LOC108695484 (Plectin-like isoform X1) in Xenopus laevis [A0A8J1KZB0]

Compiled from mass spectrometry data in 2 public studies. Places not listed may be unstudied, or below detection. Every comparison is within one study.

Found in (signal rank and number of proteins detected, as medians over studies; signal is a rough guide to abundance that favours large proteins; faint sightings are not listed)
oocytes	no. 1900 of 5100 (1 study)

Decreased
Xenopus laevis A6-MCI kidney epithelial cells (inducible Multicilin); dexamethasone (48 h) vs not induced: 1.7× (n=3)
Xenopus laevis A6-MCI kidney epithelial cells (inducible Multicilin); dexamethasone (72 h) vs not induced: 1.6× (n=3)